# PF3D7_0609800 – Palmitoyltransferase in Plasmodium falciparum

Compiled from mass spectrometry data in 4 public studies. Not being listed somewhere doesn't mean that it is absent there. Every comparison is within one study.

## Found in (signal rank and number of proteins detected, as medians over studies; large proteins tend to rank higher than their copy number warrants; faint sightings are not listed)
stage V gametocytes: #1200 of 2300 (1 study)
gametocytes: #2300 of 4300 (1 study)
cultured cells: #2300 of 3800 (2 studies, 2200 to 2400)
asexual blood stage (Plasmodium falciparum with Homo sapiens): #4100 of 5900 (1 study)